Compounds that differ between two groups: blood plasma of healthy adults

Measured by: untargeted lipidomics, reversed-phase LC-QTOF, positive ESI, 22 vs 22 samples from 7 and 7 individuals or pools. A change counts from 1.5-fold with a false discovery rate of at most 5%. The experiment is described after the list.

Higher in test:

| molecule | fold | consistent replicates |
| --- | --- | --- |
| TG 48:5 | 48× | 22/22 |
| TG 54:8 | 44× | 22/22 |
| TG 42:2 | 39× | 22/22 |
| TG 54:9 | 35× | 22/22 |
| TG 58:4 | 27× | 22/22 |
| TG 48:6 | 22× | 22/22 |
| TG 48:4 | 22× | 22/22 |
| TG 42:3 | 18× | 22/22 |
| TG 60:4 | 17× | 22/22 |
| TG 58:5 | 15× | 22/22 |
| TG 44:2 | 12× | 22/22 |
| TG 58:3 | 12× | 22/22 |
| TG 54:7 | 11× | 22/22 |
| TG 46:3 | 11× | 22/22 |
| TG 46:4 | 11× | 22/22 |
| TG 60:3 | 10× | 22/22 |
| TG 46:2 | 10× | 22/22 |
| TG 46:5 | 8.9× | 22/22 |
| TG 52:6 | 8.4× | 22/22 |
| TG 60:6 | 8.4× | 22/22 |
| TG 62:4 | 8.1× | 22/22 |
| TG 50:6 | 8.1× | 22/22 |
| TG 48:3 | 7.5× | 22/22 |
| TG 60:5 | 7.4× | 22/22 |
| TG 58:2 | 7.2× | 22/22 |
| TG 42:1 | 7.1× | 22/22 |
| TG 50:5 | 6.1× | 22/22 |
| TG 54:6 | 5.3× | 22/22 |
| TG 56:3 | 5.3× | 22/22 |
| TG 56:2 | 5.2× | 22/22 |
| TG 56:4 | 5× | 22/22 |
| TG 46:1 | 4.8× | 22/22 |
| TG 62:3 | 4.6× | 22/22 |
| TG 40:1 | 4.6× | 22/22 |
| TG 44:1 | 4.3× | 22/22 |
| TG 52:5 | 4.3× | 22/22 |
| LPC 18:3 | 3.9× | 22/22 |
| TG 40:0 | 3.6× | 22/22 |
| TG 44:0 | 3.5× | 22/22 |
| TG 64:3 | 3.3× | 22/22 |
| TG 60:2 | 3.3× | 22/22 |
| TG 59:3 | 3.3× | 20/22 |
| TG 42:0 | 2.9× | 22/22 |
| TG 58:6 | 2.9× | 21/22 |
| TG 56:1 | 2.8× | 22/22 |
| TG 56:9 | 2.8× | 22/22 |
| TG 56:10 | 2.7× | 21/22 |
| TG 54:5 | 2.6× | 21/22 |
| TG 62:2 | 2.5× | 22/22 |
| TG 54:1 | 2.3× | 21/22 |
| DG 36:5 | 1.8× | 18/22 |
| TG 64:4 | 1.8× | 21/22 |
| TG 58:1 | 1.8× | 22/22 |

What differed: 2 h after GLA-rich borage oil meal vs before the meal. In a blinded crossover study, healthy adults ate a test meal containing borage oil, a rich source of gamma-linolenic acid (GLA, 18:3 n-6), a precursor of dihomo-gamma-linolenic acid and some anti-inflammatory eicosanoids. Plasma taken 2 hours after the meal is compared with plasma taken before it, with each volunteer tested on several days. Absorbed dietary fat circulates as triacylglycerols in chylomicrons.

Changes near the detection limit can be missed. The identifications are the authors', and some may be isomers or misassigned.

Among the largest increases are highly unsaturated triacylglycerols such as TG 48:5, TG 54:8 and TG 54:9; TG 54:9 matches three 18:3 chains. Short, less unsaturated species such as TG 42:2 and TG 48:4 also rise strongly, and the sum names cannot tell GLA apart from alpha-linolenic acid. The 22 replicates per group are repeated test days from 7 volunteers.